CPB2 (Peptidase_M14 domain-containing protein) in Gallus gallus [F1NXB6]

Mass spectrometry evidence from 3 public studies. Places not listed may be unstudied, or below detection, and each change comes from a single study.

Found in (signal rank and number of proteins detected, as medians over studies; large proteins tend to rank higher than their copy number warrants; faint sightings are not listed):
blood plasma  #140 of 660 (1 study)

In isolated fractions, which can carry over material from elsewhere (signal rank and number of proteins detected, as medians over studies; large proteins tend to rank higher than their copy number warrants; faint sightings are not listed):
egg yolk, extracellular vesicles  #140 of 490 (1 study)

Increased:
blood plasma of broiler chickens; severe necrotic enteritis vs control: 1.6× (n=9)